## Proteins co-purifying with Flag-tagged EZH2 in human U2OS osteosarcoma cell nuclei

U2OS osteosarcoma cells stably expressing Flag-tagged EZH2 were used to prepare nuclear extracts for anti-Flag immunoprecipitation, with untagged U2OS cells serving as the background control. EZH2 is the catalytic subunit of Polycomb Repressive Complex 2 (PRC2), which methylates histone H3 lysine 27. U2OS cells naturally express EZHIP, a mostly gonad-restricted protein that binds PRC2 and limits its activity, and they have very low H3K27 trimethylation.

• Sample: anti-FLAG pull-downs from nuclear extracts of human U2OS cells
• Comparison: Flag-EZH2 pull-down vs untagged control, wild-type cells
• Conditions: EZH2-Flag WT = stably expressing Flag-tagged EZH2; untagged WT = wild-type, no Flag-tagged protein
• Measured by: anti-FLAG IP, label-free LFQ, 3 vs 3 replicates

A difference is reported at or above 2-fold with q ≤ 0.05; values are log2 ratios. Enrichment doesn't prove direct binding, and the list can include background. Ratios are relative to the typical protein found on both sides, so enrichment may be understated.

Of 540 proteins tested, 11 were enriched.

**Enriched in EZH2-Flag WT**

| gene | log2 fold change |
| --- | --- |
| EZHIP | +10.6 |
| RBBP7 | +9.1 |
| RBBP4 | +7.8 |
| C10orf12 | +6.7 |

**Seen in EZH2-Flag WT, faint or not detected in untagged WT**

| gene | replicates detected |
| --- | --- |
| EZH2 | 3/3 |
| SUZ12 | 3/3 |
| PHF1 | 3/3 |
| EED | 3/3 |
| PHF19 | 3/3 |
| EZH1 | 3/3 |
| AEBP2 | 3/3 |

EZHIP is among the most strongly enriched partners, alongside the core subunits SUZ12, EED, RBBP4 and RBBP7. Accessory subunits of both PRC2 subtypes are also enriched: PHF1, PHF19 and C10orf12 (PALI1) for PRC2.1, and AEBP2 for PRC2.2. EZH1 co-purifies with the tagged EZH2.